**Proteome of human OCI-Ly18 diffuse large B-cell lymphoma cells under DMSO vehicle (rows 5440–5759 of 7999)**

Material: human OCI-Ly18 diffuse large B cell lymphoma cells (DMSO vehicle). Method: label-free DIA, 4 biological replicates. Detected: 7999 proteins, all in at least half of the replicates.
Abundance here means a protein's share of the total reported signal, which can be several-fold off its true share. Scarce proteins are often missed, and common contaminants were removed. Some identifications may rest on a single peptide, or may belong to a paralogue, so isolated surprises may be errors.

| Rank | Gene name | Name | Abundance (ppm) | Detected in |
| --- | --- | --- | --- | --- |
| 5440 | CD99 | CD99 antigen | 6 | 4/4 |
| 5441 | AKAP11 | A-kinase anchor protein 11 | 6 | 4/4 |
| 5442 | FOXP4 | Forkhead box protein P4 | 6 | 4/4 |
| 5443 | PTPRE | Receptor-type tyrosine-protein phosphatase epsilon | 6 | 4/4 |
| 5444 | MTRES1 | Mitochondrial transcription rescue factor 1 | 6 | 4/4 |
| 5445 | OSBPL7 | Oxysterol-binding protein-related protein 7 | 6 | 4/4 |
| 5446 | IFRD1 | Interferon-related developmental regulator 1 | 6 | 4/4 |
| 5447 | TIMM22 | Mitochondrial import inner membrane translocase subunit Tim22 | 6 | 4/4 |
| 5448 | ZNF250 | Zinc finger protein 250 | 6 | 4/4 |
| 5449 | MB21D2 | Nucleotidyltransferase MB21D2 | 6 | 4/4 |
| 5450 | BCKDK | Branched-chain alpha-ketoacid dehydrogenase kinase | 5.9 | 4/4 |
| 5451 | TWNK | Twinkle mtDNA helicase | 5.9 | 4/4 |
| 5452 | FHIP2A | FHF complex subunit HOOK interacting protein 2A | 5.9 | 4/4 |
| 5453 | INO80C | INO80 complex subunit C | 5.9 | 4/4 |
| 5454 | SACS | Sacsin | 5.9 | 4/4 |
| 5455 | KMT2B | Histone-lysine N-methyltransferase 2B | 5.9 | 4/4 |
| 5456 | CENPP | Centromere protein P | 5.9 | 4/4 |
| 5457 | RTTN | Rotatin | 5.9 | 4/4 |
| 5458 | RAB11FIP1 | Rab11 family-interacting protein 1 | 5.9 | 4/4 |
| 5459 | DUS1L | tRNA-dihydrouridine(16/17) synthase [NAD(P)(+)]-like | 5.9 | 4/4 |
| 5460 | BAP1 | Ubiquitin carboxyl-terminal hydrolase BAP1 | 5.9 | 4/4 |
| 5461 | JADE3 | Protein Jade-3 | 5.9 | 4/4 |
| 5462 | PTK2 | Focal adhesion kinase 1 | 5.9 | 4/4 |
| 5463 | NAV1 | Neuron navigator 1 | 5.9 | 4/4 |
| 5464 | S100PBP | S100P-binding protein | 5.9 | 4/4 |
| 5465 | ICE1 | Little elongation complex subunit 1 | 5.9 | 4/4 |
| 5466 | RBM23 | Probable RNA-binding protein 23 | 5.9 | 4/4 |
| 5467 | RUNX1T1/CBFA2T2/CBFA2T3 | Protein CBFA2T1 | 5.9 | 4/4 |
| 5468 | DCP2 | m7GpppN-mRNA hydrolase | 5.9 | 4/4 |
| 5469 | PHC2 | Polyhomeotic-like protein 2 | 5.8 | 4/4 |
| 5470 | ZNF629 | Zinc finger protein 629 | 5.8 | 4/4 |
| 5471 | IL10RB | Interleukin-10 receptor subunit beta | 5.8 | 4/4 |
| 5472 | LENG9 | Leukocyte receptor cluster member 9 | 5.8 | 4/4 |
| 5473 | LPCAT4 | Lysophospholipid acyltransferase LPCAT4 | 5.8 | 4/4 |
| 5474 | ITPK1 | Inositol-tetrakisphosphate 1-kinase | 5.8 | 4/4 |
| 5475 | ERICH1 | Glutamate-rich protein 1 | 5.8 | 4/4 |
| 5476 | ISCA2 | Iron-sulfur cluster assembly 2 homolog, mitochondrial | 5.8 | 4/4 |
| 5477 | LDLRAP1 | Low density lipoprotein receptor adapter protein 1 | 5.8 | 4/4 |
| 5478 | PRPF40B | Pre-mRNA-processing factor 40 homolog B | 5.8 | 4/4 |
| 5479 | IFRD2 | Interferon-related developmental regulator 2 | 5.8 | 4/4 |
| 5480 | NCOR1 | Nuclear receptor corepressor 1 | 5.8 | 4/4 |
| 5481 | FBXL12 | F-box/LRR-repeat protein 12 | 5.8 | 4/4 |
| 5482 | STK17A | Serine/threonine-protein kinase 17A | 5.8 | 4/4 |
| 5483 | DNAJC12 | DnaJ homolog subfamily C member 12 | 5.8 | 4/4 |
| 5484 | CNIH4 | Protein cornichon homolog 4 | 5.8 | 4/4 |
| 5485 | UBXN6 | UBX domain-containing protein 6 | 5.8 | 4/4 |
| 5486 | ATRN | Attractin | 5.8 | 4/4 |
| 5487 | RNPC3 | RNA-binding region-containing protein 3 | 5.8 | 4/4 |
| 5488 | CHTF8 | Chromosome transmission fidelity protein 8 homolog | 5.8 | 4/4 |
| 5489 | ICAM1 | Intercellular adhesion molecule 1 | 5.8 | 4/4 |
| 5490 | TAF2 | Transcription initiation factor TFIID subunit 2 | 5.8 | 4/4 |
| 5491 | RFXAP | Regulatory factor X-associated protein | 5.8 | 4/4 |
| 5492 | SIPA1 | Signal-induced proliferation-associated protein 1 | 5.8 | 4/4 |
| 5493 | SDHD | Succinate dehydrogenase [ubiquinone] cytochrome b small subunit, mitochondrial | 5.8 | 4/4 |
| 5494 | TRMT61B | tRNA (adenine(58)-N(1))-methyltransferase, mitochondrial | 5.8 | 4/4 |
| 5495 | NT5DC3 | 5'-nucleotidase domain-containing protein 3 | 5.8 | 4/4 |
| 5496 | MLLT11 | Protein AF1q | 5.8 | 4/4 |
| 5497 | ICMT | Protein-S-isoprenylcysteine O-methyltransferase | 5.8 | 4/4 |
| 5498 | ADAM17 | Disintegrin and metalloproteinase domain-containing protein 17 | 5.8 | 4/4 |
| 5499 | C1orf198 | Uncharacterized protein C1orf198 | 5.8 | 4/4 |
| 5500 | CEMIP | Cell migration-inducing and hyaluronan-binding protein | 5.7 | 4/4 |
| 5501 | PHF20L1 | PHD finger protein 20-like protein 1 | 5.7 | 4/4 |
| 5502 | BIN3 | Bridging integrator 3 | 5.7 | 4/4 |
| 5503 | R3HDM1 | R3H domain-containing protein 1 | 5.7 | 4/4 |
| 5504 | ASAP1 | Arf-GAP with SH3 domain, ANK repeat and PH domain-containing protein 1 | 5.7 | 4/4 |
| 5505 | SIPA1L3 | Signal-induced proliferation-associated 1-like protein 3 | 5.7 | 4/4 |
| 5506 | WWC3 | Protein WWC3 | 5.7 | 4/4 |
| 5507 | UNC93B1 | Protein unc-93 homolog B1 | 5.7 | 4/4 |
| 5508 | CSPP1 | Centrosome and spindle pole-associated protein 1 | 5.7 | 4/4 |
| 5509 | POU2F2 | POU domain, class 2, transcription factor 2 | 5.7 | 4/4 |
| 5510 | SLC15A4 | Solute carrier family 15 member 4 | 5.7 | 4/4 |
| 5511 | ELAC1 | Zinc phosphodiesterase ELAC protein 1 | 5.7 | 4/4 |
| 5512 | MND1 | Meiotic nuclear division protein 1 homolog | 5.7 | 4/4 |
| 5513 | TRIP4 | Activating signal cointegrator 1 | 5.7 | 4/4 |
| 5514 | ZNF225/ZNF485/ZNF74 | Zinc finger protein 225 | 5.7 | 3/4 |
| 5515 | BCL2L1 | Bcl-2-like protein 1 | 5.7 | 4/4 |
| 5516 | TTC19 | Tetratricopeptide repeat protein 19, mitochondrial | 5.7 | 4/4 |
| 5517 | ABAT | 4-aminobutyrate aminotransferase, mitochondrial | 5.7 | 4/4 |
| 5518 | AGGF1 | Angiogenic factor with G patch and FHA domains 1 | 5.6 | 4/4 |
| 5519 | CCNC | Cyclin-C | 5.6 | 4/4 |
| 5520 | PTCD2 | Pentatricopeptide repeat-containing protein 2, mitochondrial | 5.6 | 4/4 |
| 5521 | GPBP1 | Vasculin | 5.6 | 4/4 |
| 5522 | KBTBD11 | Kelch repeat and BTB domain-containing protein 11 | 5.6 | 4/4 |
| 5523 | TMEM126B | Complex I assembly factor TMEM126B, mitochondrial | 5.6 | 4/4 |
| 5524 | KAT2A | Histone acetyltransferase KAT2A | 5.6 | 4/4 |
| 5525 | UXS1 | UDP-glucuronic acid decarboxylase 1 | 5.6 | 4/4 |
| 5526 | SFI1 | Protein SFI1 homolog | 5.6 | 4/4 |
| 5527 | ZFP82 | Zinc finger protein 82 homolog | 5.6 | 4/4 |
| 5528 | TSPAN31/TSPAN13 | Tetraspanin-31 | 5.6 | 4/4 |
| 5529 | RNF13 | E3 ubiquitin-protein ligase RNF13 | 5.6 | 4/4 |
| 5530 | MIS18A | Protein Mis18-alpha | 5.6 | 4/4 |
| 5531 | LRRC8D | Volume-regulated anion channel subunit LRRC8D | 5.6 | 4/4 |
| 5532 | PPP1R13L | RelA-associated inhibitor | 5.6 | 4/4 |
| 5533 | ISG20L2 | Interferon-stimulated 20 kDa exonuclease-like 2 | 5.6 | 4/4 |
| 5534 | PFDN6 | Prefoldin subunit 6 | 5.6 | 4/4 |
| 5535 | CRTC3 | CREB-regulated transcription coactivator 3 | 5.6 | 4/4 |
| 5536 | SHARPIN | Sharpin | 5.6 | 4/4 |
| 5537 | MAST3 | Microtubule-associated serine/threonine-protein kinase 3 | 5.6 | 4/4 |
| 5538 | ZFYVE19 | Abscission/NoCut checkpoint regulator | 5.6 | 4/4 |
| 5539 | ARMCX4 | Armadillo repeat-containing X-linked protein 4 | 5.6 | 4/4 |
| 5540 | RAB6B | Ras-related protein Rab-6B | 5.5 | 3/4 |
| 5541 | TRAF4 | TNF receptor-associated factor 4 | 5.5 | 4/4 |
| 5542 | DPH2 | 2-(3-amino-3-carboxypropyl)histidine synthase subunit 2 | 5.5 | 4/4 |
| 5543 | CSNK1E | Casein kinase I isoform epsilon | 5.5 | 4/4 |
| 5544 | EHHADH | Peroxisomal bifunctional enzyme | 5.5 | 4/4 |
| 5545 | ZNF526 | Zinc finger protein 526 | 5.5 | 4/4 |
| 5546 | CNR1 | Cannabinoid receptor 1 | 5.5 | 4/4 |
| 5547 | TSTD2 | Thiosulfate sulfurtransferase/rhodanese-like domain-containing protein 2 | 5.5 | 4/4 |
| 5548 | DAG1 | Dystroglycan 1 | 5.5 | 4/4 |
| 5549 | CCDC69 | Coiled-coil domain-containing protein 69 | 5.5 | 4/4 |
| 5550 | ARL5A | ADP-ribosylation factor-like protein 5A | 5.5 | 4/4 |
| 5551 | SPG11 | Spatacsin | 5.5 | 4/4 |
| 5552 | COX15 | Heme A synthase COX15 | 5.5 | 4/4 |
| 5553 | SLC35E1 | Solute carrier family 35 member E1 | 5.5 | 4/4 |
| 5554 | KDSR | 3-ketodihydrosphingosine reductase | 5.5 | 4/4 |
| 5555 | PMS1 | PMS1 protein homolog 1 | 5.5 | 4/4 |
| 5556 | TM7SF3 | Transmembrane 7 superfamily member 3 | 5.5 | 4/4 |
| 5557 | STX18 | Syntaxin-18 | 5.5 | 4/4 |
| 5558 | XPA | DNA repair protein complementing XP-A cells | 5.5 | 4/4 |
| 5559 | RASSF5 | Ras association domain-containing protein 5 | 5.5 | 4/4 |
| 5560 | KAT6A | Histone acetyltransferase KAT6A | 5.5 | 4/4 |
| 5561 | BAIAP2L1 | BAR/IMD domain-containing adapter protein 2-like 1 | 5.5 | 4/4 |
| 5562 | ITGA2 | Integrin alpha-2 | 5.5 | 4/4 |
| 5563 | C16orf87 | UPF0547 protein C16orf87 | 5.5 | 4/4 |
| 5564 | DVL3 | Segment polarity protein dishevelled homolog DVL-3 | 5.5 | 4/4 |
| 5565 | NFXL1 | NF-X1-type zinc finger protein NFXL1 | 5.5 | 4/4 |
| 5566 | DPP8 | Dipeptidyl peptidase 8 | 5.5 | 4/4 |
| 5567 | MICU1 | Calcium uptake protein 1, mitochondrial | 5.4 | 4/4 |
| 5568 | CNEP1R1 | Nuclear envelope phosphatase-regulatory subunit 1 | 5.4 | 4/4 |
| 5569 | TTC33 | Tetratricopeptide repeat protein 33 | 5.4 | 4/4 |
| 5570 | EMC10 | ER membrane protein complex subunit 10 | 5.4 | 4/4 |
| 5571 | FAM133B/FAM133A | Protein FAM133B | 5.4 | 4/4 |
| 5572 | SEC24A | Protein transport protein Sec24A | 5.4 | 4/4 |
| 5573 | SPIRE1 | Protein spire homolog 1 | 5.4 | 4/4 |
| 5574 | SMIM8 | Small integral membrane protein 8 | 5.4 | 4/4 |
| 5575 | GPAT4 | Glycerol-3-phosphate acyltransferase 4 | 5.4 | 4/4 |
| 5576 | ENTPD4 | Ectonucleoside triphosphate diphosphohydrolase 4 | 5.4 | 4/4 |
| 5577 | USP25 | Ubiquitin carboxyl-terminal hydrolase 25 | 5.4 | 4/4 |
| 5578 | BBX | HMG box transcription factor BBX | 5.4 | 4/4 |
| 5579 | EMC3 | ER membrane protein complex subunit 3 | 5.4 | 4/4 |
| 5580 | TSC22D4 | TSC22 domain family protein 4 | 5.4 | 4/4 |
| 5581 | DGLUCY | D-glutamate cyclase, mitochondrial | 5.4 | 4/4 |
| 5582 | MOSPD2 | Motile sperm domain-containing protein 2 | 5.4 | 4/4 |
| 5583 | CHIC2 | Cysteine-rich hydrophobic domain-containing protein 2 | 5.4 | 4/4 |
| 5584 | MACROD1 | ADP-ribose glycohydrolase MACROD1 | 5.4 | 4/4 |
| 5585 | IPPK | Inositol-pentakisphosphate 2-kinase | 5.4 | 4/4 |
| 5586 | CARD8 | Caspase recruitment domain-containing protein 8 | 5.4 | 4/4 |
| 5587 | C7orf25 | UPF0415 protein C7orf25 | 5.4 | 4/4 |
| 5588 | ARG1 | Arginase-1 | 5.4 | 2/4 |
| 5589 | RHBDF2 | Inactive rhomboid protein 2 | 5.3 | 4/4 |
| 5590 | FTSJ1 | tRNA (cytidine(32)/guanosine(34)-2'-O)-methyltransferase | 5.3 | 4/4 |
| 5591 | SIRT2 | NAD-dependent protein deacetylase sirtuin-2 | 5.3 | 4/4 |
| 5592 | PARP9 | Protein mono-ADP-ribosyltransferase PARP9 | 5.3 | 4/4 |
| 5593 | TBC1D22A | TBC1 domain family member 22A | 5.3 | 4/4 |
| 5594 | ZFAND1 | AN1-type zinc finger protein 1 | 5.3 | 4/4 |
| 5595 | TXNDC15 | Thioredoxin domain-containing protein 15 | 5.3 | 4/4 |
| 5596 | GTPBP6 | Putative GTP-binding protein 6 | 5.3 | 4/4 |
| 5597 | PRKAB1 | 5'-AMP-activated protein kinase subunit beta-1 | 5.3 | 4/4 |
| 5598 | RBCK1 | RanBP-type and C3HC4-type zinc finger-containing protein 1 | 5.3 | 4/4 |
| 5599 | ACOX3 | Peroxisomal acyl-coenzyme A oxidase 3 | 5.3 | 4/4 |
| 5600 | MLLT6 | Protein AF-17 | 5.3 | 4/4 |
| 5601 | LIMK2 | LIM domain kinase 2 | 5.3 | 4/4 |
| 5602 | HLCS | Biotin--protein ligase | 5.3 | 4/4 |
| 5603 | IRAK1 | Interleukin-1 receptor-associated kinase 1 | 5.3 | 4/4 |
| 5604 | PKMYT1 | Membrane-associated tyrosine- and threonine-specific cdc2-inhibitory kinase | 5.3 | 4/4 |
| 5605 | DNAAF2 | Protein kintoun | 5.3 | 4/4 |
| 5606 | KMT2C | Histone-lysine N-methyltransferase 2C | 5.3 | 4/4 |
| 5607 | AVL9 | Late secretory pathway protein AVL9 homolog | 5.3 | 4/4 |
| 5608 | HUS1 | Checkpoint protein HUS1 | 5.2 | 4/4 |
| 5609 | RBMS1 | RNA-binding motif, single-stranded-interacting protein 1 | 5.2 | 4/4 |
| 5610 | PEX5 | Peroxisomal targeting signal 1 receptor | 5.2 | 4/4 |
| 5611 | ATP9B | Probable phospholipid-transporting ATPase IIB | 5.2 | 4/4 |
| 5612 | RDH10 | Retinol dehydrogenase 10 | 5.2 | 4/4 |
| 5613 | POLR3GL | DNA-directed RNA polymerase III subunit RPC7-like | 5.2 | 4/4 |
| 5614 | EYA3 | Protein phosphatase EYA3 | 5.2 | 4/4 |
| 5615 | SHQ1 | Protein SHQ1 homolog | 5.2 | 4/4 |
| 5616 | HOMER1/HOMER2 | Homer protein homolog 1 | 5.2 | 4/4 |
| 5617 | NTAN1 | Protein N-terminal asparagine amidohydrolase | 5.2 | 4/4 |
| 5618 | RAPGEF2 | Rap guanine nucleotide exchange factor 2 | 5.2 | 4/4 |
| 5619 | POLE2 | DNA polymerase epsilon subunit 2 | 5.2 | 4/4 |
| 5620 | GALNT12 | Polypeptide N-acetylgalactosaminyltransferase 12 | 5.2 | 4/4 |
| 5621 | MAN1B1 | Endoplasmic reticulum mannosyl-oligosaccharide 1,2-alpha-mannosidase | 5.2 | 4/4 |
| 5622 | CBLB | E3 ubiquitin-protein ligase CBL-B | 5.2 | 4/4 |
| 5623 | TCF20 | Transcription factor 20 | 5.2 | 4/4 |
| 5624 | TYW5 | tRNA wybutosine-synthesizing protein 5 | 5.2 | 4/4 |
| 5625 | GLUL | Glutamine synthetase | 5.2 | 4/4 |
| 5626 | ALDH4A1 | Delta-1-pyrroline-5-carboxylate dehydrogenase, mitochondrial | 5.2 | 4/4 |
| 5627 | ORMDL1/ORMDL3 | ORM1-like protein 1 | 5.2 | 4/4 |
| 5628 | TMEM87A | Transmembrane protein 87A | 5.2 | 4/4 |
| 5629 | KDM5A | Lysine-specific demethylase 5A | 5.2 | 4/4 |
| 5630 | BIRC2 | Baculoviral IAP repeat-containing protein 2 | 5.2 | 4/4 |
| 5631 | ACTR6 | Actin-related protein 6 | 5.2 | 4/4 |
| 5632 | MVB12A | Multivesicular body subunit 12A | 5.2 | 4/4 |
| 5633 | STARD3NL | STARD3 N-terminal-like protein | 5.2 | 4/4 |
| 5634 | UGCG | Ceramide glucosyltransferase | 5.2 | 4/4 |
| 5635 | GNAZ | Guanine nucleotide-binding protein G(z) subunit alpha | 5.2 | 4/4 |
| 5636 | SS18 | Protein SSXT | 5.2 | 4/4 |
| 5637 | NLRX1 | NLR family member X1 | 5.2 | 4/4 |
| 5638 | RREB1 | Ras-responsive element-binding protein 1 | 5.1 | 4/4 |
| 5639 | ITGB7 | Integrin beta-7 | 5.1 | 4/4 |
| 5640 | ALG13 | UDP-N-acetylglucosamine transferase subunit ALG13 | 5.1 | 4/4 |
| 5641 | AHDC1 | Transcription factor Gibbin | 5.1 | 4/4 |
| 5642 | CLIP1 | CAP-Gly domain-containing linker protein 1 | 5.1 | 4/4 |
| 5643 | MPP7 | MAGUK p55 subfamily member 7 | 5.1 | 4/4 |
| 5644 | MORC3 | MORC family CW-type zinc finger protein 3 | 5.1 | 4/4 |
| 5645 | UBTD2 | Ubiquitin domain-containing protein 2 | 5.1 | 4/4 |
| 5646 | NHLRC3 | NHL repeat-containing protein 3 | 5.1 | 4/4 |
| 5647 | CD320 | CD320 antigen | 5.1 | 4/4 |
| 5648 | RAD51 | DNA repair protein RAD51 homolog 1 | 5.1 | 4/4 |
| 5649 | GLRX5 | Glutaredoxin-related protein 5, mitochondrial | 5.1 | 4/4 |
| 5650 | SASS6 | Spindle assembly abnormal protein 6 homolog | 5.1 | 4/4 |
| 5651 | PEX13 | Peroxisomal membrane protein PEX13 | 5.1 | 4/4 |
| 5652 | ZFAND6 | AN1-type zinc finger protein 6 | 5.1 | 4/4 |
| 5653 | CCDC14 | Coiled-coil domain-containing protein 14 | 5.1 | 4/4 |
| 5654 | VHL | von Hippel-Lindau disease tumor suppressor | 5.1 | 4/4 |
| 5655 | CCNDBP1 | Cyclin-D1-binding protein 1 | 5 | 4/4 |
| 5656 | ACADS | Short-chain specific acyl-CoA dehydrogenase, mitochondrial | 5 | 4/4 |
| 5657 | ASF1A | Histone chaperone ASF1A | 5 | 4/4 |
| 5658 | NMNAT1 | Nicotinamide/nicotinic acid mononucleotide adenylyltransferase 1 | 5 | 4/4 |
| 5659 | SNAPC1 | snRNA-activating protein complex subunit 1 | 5 | 4/4 |
| 5660 | ARMCX2 | Armadillo repeat-containing X-linked protein 2 | 5 | 4/4 |
| 5661 | ITPRIPL1 | Inositol 1,4,5-trisphosphate receptor-interacting protein-like 1 | 5 | 4/4 |
| 5662 | APEX2 | DNA-(apurinic or apyrimidinic site) endonuclease 2 | 5 | 4/4 |
| 5663 | FOXO1/FOXO6 | Forkhead box protein O1 | 5 | 4/4 |
| 5664 | UBAP1 | Ubiquitin-associated protein 1 | 5 | 4/4 |
| 5665 | SLC25A15 | Mitochondrial ornithine transporter 1 | 5 | 4/4 |
| 5666 | KCTD15 | BTB/POZ domain-containing protein KCTD15 | 5 | 4/4 |
| 5667 | ZNF768 | Zinc finger protein 768 | 5 | 4/4 |
| 5668 | NKIRAS2 | NF-kappa-B inhibitor-interacting Ras-like protein 2 | 5 | 4/4 |
| 5669 | SPECC1 | Cytospin-B | 5 | 4/4 |
| 5670 | RLIG1 | RNA ligase 1 | 5 | 4/4 |
| 5671 | APOBEC3F | DNA dC->dU-editing enzyme APOBEC-3F | 5 | 4/4 |
| 5672 | ASL | Argininosuccinate lyase | 5 | 4/4 |
| 5673 | SCRN2 | Secernin-2 | 5 | 4/4 |
| 5674 | ECHDC2 | Enoyl-CoA hydratase domain-containing protein 2, mitochondrial | 5 | 4/4 |
| 5675 | NCOA2 | Nuclear receptor coactivator 2 | 5 | 4/4 |
| 5676 | MTERF4 | Transcription termination factor 4, mitochondrial | 5 | 4/4 |
| 5677 | RIPK2 | Receptor-interacting serine/threonine-protein kinase 2 | 5 | 4/4 |
| 5678 | NECTIN1 | Nectin-1 | 5 | 4/4 |
| 5679 | SCFD2 | Sec1 family domain-containing protein 2 | 5 | 4/4 |
| 5680 | ZNF618 | Zinc finger protein 618 | 5 | 4/4 |
| 5681 | STK11IP | Serine/threonine-protein kinase 11-interacting protein | 5 | 4/4 |
| 5682 | RAB12 | Ras-related protein Rab-12 | 5 | 4/4 |
| 5683 | AGO1 | Protein argonaute-1 | 4.9 | 4/4 |
| 5684 | PIGG | GPI ethanolamine phosphate transferase 2, catalytic subunit | 4.9 | 4/4 |
| 5685 | CCDC127 | Coiled-coil domain-containing protein 127 | 4.9 | 4/4 |
| 5686 | ZNF184 | Zinc finger protein 184 | 4.9 | 4/4 |
| 5687 | CENPB | Major centromere autoantigen B | 4.9 | 4/4 |
| 5688 | GRK6 | G protein-coupled receptor kinase 6 | 4.9 | 4/4 |
| 5689 | NDRG1 | Protein NDRG1 | 4.9 | 4/4 |
| 5690 | SLC66A2 | Solute carrier family 66 member 2 | 4.9 | 4/4 |
| 5691 | ARL5B | ADP-ribosylation factor-like protein 5B | 4.9 | 4/4 |
| 5692 | LMO7 | LIM domain only protein 7 | 4.9 | 4/4 |
| 5693 | CEP95 | Centrosomal protein of 95 kDa | 4.9 | 4/4 |
| 5694 | YAF2 | YY1-associated factor 2 | 4.9 | 4/4 |
| 5695 | USP32 | Ubiquitin carboxyl-terminal hydrolase 32 | 4.9 | 4/4 |
| 5696 | PDCD2L | Programmed cell death protein 2-like | 4.9 | 4/4 |
| 5697 | ADCK5 | Uncharacterized aarF domain-containing protein kinase 5 | 4.9 | 4/4 |
| 5698 | RANBP6 | Ran-binding protein 6 | 4.9 | 4/4 |
| 5699 | FERMT1 | Fermitin family homolog 1 | 4.9 | 4/4 |
| 5700 | LENG1 | Leukocyte receptor cluster member 1 | 4.9 | 4/4 |
| 5701 | FBXO28 | F-box only protein 28 | 4.9 | 4/4 |
| 5702 | FANCA | Fanconi anemia group A protein | 4.9 | 4/4 |
| 5703 | FNDC3A | Fibronectin type-III domain-containing protein 3A | 4.9 | 4/4 |
| 5704 | ANXA6 | Annexin A6 | 4.9 | 4/4 |
| 5705 | OTUD3 | OTU domain-containing protein 3 | 4.9 | 4/4 |
| 5706 | CLCN6 | H(+)/Cl(-) exchange transporter 6 | 4.9 | 4/4 |
| 5707 | GNPNAT1 | Glucosamine 6-phosphate N-acetyltransferase | 4.9 | 4/4 |
| 5708 | RAB23 | Ras-related protein Rab-23 | 4.9 | 4/4 |
| 5709 | CAMSAP3 | Calmodulin-regulated spectrin-associated protein 3 | 4.9 | 4/4 |
| 5710 | PACC1 | Proton-activated chloride channel | 4.9 | 4/4 |
| 5711 | TAF1 | Transcription initiation factor TFIID subunit 1 | 4.9 | 4/4 |
| 5712 | ACBD5 | Acyl-CoA-binding domain-containing protein 5 | 4.9 | 4/4 |
| 5713 | INPP5F | Phosphatidylinositide phosphatase SAC2 | 4.8 | 4/4 |
| 5714 | DGKZ | Diacylglycerol kinase zeta | 4.8 | 4/4 |
| 5715 | PYGO2 | Pygopus homolog 2 | 4.8 | 4/4 |
| 5716 | PAPSS2 | Bifunctional 3'-phosphoadenosine 5'-phosphosulfate synthase 2 | 4.8 | 3/4 |
| 5717 | LUZP1 | Leucine zipper protein 1 | 4.8 | 4/4 |
| 5718 | ING3 | Inhibitor of growth protein 3 | 4.8 | 4/4 |
| 5719 | POLR3H | DNA-directed RNA polymerase III subunit RPC8 | 4.8 | 4/4 |
| 5720 | FAM120B | Constitutive coactivator of peroxisome proliferator-activated receptor gamma | 4.8 | 4/4 |
| 5721 | SIN3B | Paired amphipathic helix protein Sin3b | 4.8 | 4/4 |
| 5722 | ANAPC16 | Anaphase-promoting complex subunit 16 | 4.8 | 4/4 |
| 5723 | NDRG2 | Protein NDRG2 | 4.8 | 4/4 |
| 5724 | NDFIP1 | NEDD4 family-interacting protein 1 | 4.8 | 4/4 |
| 5725 | BRMS1 | Breast cancer metastasis-suppressor 1 | 4.8 | 4/4 |
| 5726 | PPFIBP1 | Liprin-beta-1 | 4.8 | 4/4 |
| 5727 | CYRIA | CYFIP-related Rac1 interactor A | 4.8 | 4/4 |
| 5728 | ALKBH4 | Alpha-ketoglutarate-dependent dioxygenase alkB homolog 4 | 4.8 | 4/4 |
| 5729 | SH3PXD2B | SH3 and PX domain-containing protein 2B | 4.8 | 4/4 |
| 5730 | LIPE | Hormone-sensitive lipase | 4.8 | 4/4 |
| 5731 | RCBTB2 | RCC1 and BTB domain-containing protein 2 | 4.8 | 3/4 |
| 5732 | POLM | DNA-directed DNA/RNA polymerase mu | 4.8 | 4/4 |
| 5733 | DICER1 | Endoribonuclease Dicer | 4.8 | 4/4 |
| 5734 | ZNF286B | Putative zinc finger protein 286B | 4.8 | 4/4 |
| 5735 | FBXO21 | F-box only protein 21 | 4.8 | 4/4 |
| 5736 | GPAT3 | Glycerol-3-phosphate acyltransferase 3 | 4.8 | 3/4 |
| 5737 | FRMD8 | FERM domain-containing protein 8 | 4.8 | 4/4 |
| 5738 | DTNB | Dystrobrevin beta | 4.7 | 3/4 |
| 5739 | USP1 | Ubiquitin carboxyl-terminal hydrolase 1 | 4.7 | 4/4 |
| 5740 | LRCH4 | Leucine-rich repeat and calponin homology domain-containing protein 4 | 4.7 | 4/4 |
| 5741 | CCNH | Cyclin-H | 4.7 | 4/4 |
| 5742 | NAPB | Beta-soluble NSF attachment protein | 4.7 | 4/4 |
| 5743 | TOMM40L | Mitochondrial import receptor subunit TOM40B | 4.7 | 4/4 |
| 5744 | HYCC1 | Hyccin | 4.7 | 4/4 |
| 5745 | COMMD5 | COMM domain-containing protein 5 | 4.7 | 4/4 |
| 5746 | ZNF331 | Zinc finger protein 331 | 4.7 | 4/4 |
| 5747 | PANX1 | Pannexin-1 | 4.7 | 4/4 |
| 5748 | NAA30 | N-alpha-acetyltransferase 30 | 4.7 | 4/4 |
| 5749 | EML2 | Echinoderm microtubule-associated protein-like 2 | 4.7 | 4/4 |
| 5750 | POT1 | Protection of telomeres protein 1 | 4.7 | 4/4 |
| 5751 | FRA10AC1 | Protein FRA10AC1 | 4.7 | 4/4 |
| 5752 | ACAP1 | Arf-GAP with coiled-coil, ANK repeat and PH domain-containing protein 1 | 4.7 | 4/4 |
| 5753 | LDB3 | LIM domain-binding protein 3 | 4.7 | 4/4 |
| 5754 | PPP1R3D | Protein phosphatase 1 regulatory subunit 3D | 4.7 | 4/4 |
| 5755 | DOCK6 | Dedicator of cytokinesis protein 6 | 4.7 | 4/4 |
| 5756 | NANP | N-acylneuraminate-9-phosphatase | 4.7 | 4/4 |
| 5757 | DENND10/DENND10P1 | DENN domain-containing protein 10 | 4.7 | 4/4 |
| 5758 | DNA2 | DNA replication ATP-dependent helicase/nuclease DNA2 | 4.7 | 4/4 |
| 5759 | YBEY | Endoribonuclease YbeY | 4.7 | 4/4 |